# cpne3 – Copine III, Danio rerio

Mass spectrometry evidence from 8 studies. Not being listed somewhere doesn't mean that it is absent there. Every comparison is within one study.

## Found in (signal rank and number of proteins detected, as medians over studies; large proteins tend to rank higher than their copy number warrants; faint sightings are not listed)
- liver | rank 350 of 5200 (1 study)
- larva | rank 840 of 6000 (1 study)
- larval trunk | rank 2200 of 5700 (1 study)
- atrium | rank 2200 of 5300 (1 study)
- ventricle | rank 2400 of 5000 (1 study)
- sperm | rank 2300 of 4700 (1 study)
- PAC2 cells | rank 4300 of 6400 (1 study)

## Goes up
- eif2b3 knockout vs wild type — deyolked whole zebrafish larvae — 1.3× (n=3)
- day 14 (stationary phase) vs day 8 (exponential phase) — zebrafish PAC2 embryonic cell line cultured cells — 1.6× (n=4)

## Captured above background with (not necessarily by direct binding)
- fully decellularized vs native whole ventricles — ventricles of adult zebrafish hearts — quantified only in fully decellularized (n=3)